# Polar metabolites in human A549 lung cancer cells carrying an inducible NRF2 shRNA and a full-length NRF2 rescue construct, without doxycycline (1 to 114 of 229)

A549 non-small cell lung cancer cells have constitutively active NRF2, a transcription factor that drives antioxidant and glutathione-synthesis genes. These cells carry a doxycycline-inducible shRNA against endogenous NRF2 together with a shRNA-resistant full-length NRF2, introduced as a polyclonal pool. They were grown without doxycycline. Water-soluble metabolites were extracted and profiled by HILIC mass spectrometry.

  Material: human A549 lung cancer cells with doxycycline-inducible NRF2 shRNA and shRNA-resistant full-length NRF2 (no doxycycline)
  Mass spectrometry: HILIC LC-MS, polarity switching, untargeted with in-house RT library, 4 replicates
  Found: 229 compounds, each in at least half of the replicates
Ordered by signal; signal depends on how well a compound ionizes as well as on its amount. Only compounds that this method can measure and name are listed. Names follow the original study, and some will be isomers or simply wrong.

  Phosphocholine
  Choline
  Carnitine
  Glutamine
  Arginine
  Creatine
  cis-4-Hydroxyproline
  Nicotinamide
  Glutamic acid or N-Acetylserine
  Proline
  Valine
  Betaine or 5-Aminopentanoic acid
  Pyroglutamic acid
  Glutathione
  Succinic acid or 4-Hydroxy-2-oxobutanoic acid
  N1-Methylnicotinamide
  CAR 3:0
  Histidine
  CAR 2:0
  Leucine
  Acisoga
  Isoleucine
  Alanine or Sarcosine
  Adenosine or Deoxyguanosine
  CAR 4:0;Me
  Acetylcholine
  Glycerophosphocholine
  5'-Methylthioadenosine
  N8-Acetylspermidine
  Asparagine or Ureidopropionic acid
  Pantothenic acid
  Lysine
  Adenine
  Phenylalanine
  GABA or Dimethylglycine
  Taurine
  CAR 4:0
  Dimethylarginine
  Sorbitol or Mannitol
  N-Methylhistidine
  Dimethylxanthine
  Hexose
  N6,N6,N6-Trimethyllysine
  Aspartic acid
  S-Adenosylmethionine
  Ala-Val or N2-Acetyllysine or Leucyl-glycine or N2-Acetyllysine
  Putrescine
  Propionic acid or Lactaldehyde
  Threonine or Homoserine
  UDP-N-acetylglucosamine
  Methionine
  Xanthine
  Pyruvic acid
  Dopamine
  3-Methyl-2-oxovaleric acid
  Tryptophan
  Phenylacetylglycine
  4-Guanidinobutanoic acid
  FMN
  Urea
  2-Hydroxy-3-methylbutyric acid
  Serine
  Allantoin
  N-Acetylhistidine
  DOPA
  Glu-Gln
  4-Hydroxybenzoic acid or Dihydroxybenzaldehyde
  Pyridoxal
  Glycine
  N6-Methyllysine
  Glycolic acid
  Homoarginine
  Phosphonoacetaldehyde
  N-Acetylputrescine
  Biotin
  Crotonic acid
  2-Hydroxybutyric acid or 3-Hydroxyisobutyric acid
  Arg-Leu
  Methylsuccinic acid
  N-Carboxyethyl-gamma-aminobutyric acid
  Citrulline
  N-Methylphenylalanine
  Methionine sulfoxide
  N6,N6-Dimethyllysine
  Cytidine
  Uracil
  Guanidinosuccinic acid
  Citramalic acid
  4-Acetamidobutanoic acid
  N-Acetylmethionine
  NAD+
  Argininosuccinic acid
  Dihydrouracil
  Phosphatidylcholine
  S-Adenosylhomocysteine
  Tyrosine
  Sucrose or Maltose
  Azelaic acid
  Ala-Leu
  Lys-Leu
  Erythrose
  N-Acetylleucine
  Acrylic acid or Pyruvaldehyde
  Trimethylamine N-oxide
  Imidazole
  Guanidoacetic acid
  LPC 18:1
  Xanthosine
  Prolylglycine
  Pipecolic acid
  Glyceraldehyde 3-phosphate or Dihydroxyacetone phosphate
  N-Methylglutamic acid
  Fructose 6-phosphate
  Uridine

Phosphocholine and choline dominate, with carnitine, glutamine, arginine, creatine and glutathione close behind, as is typical for proliferating cultured cells. Bile acids, cortisol and methylxanthines among the identifications probably come from the fetal bovine serum in the medium.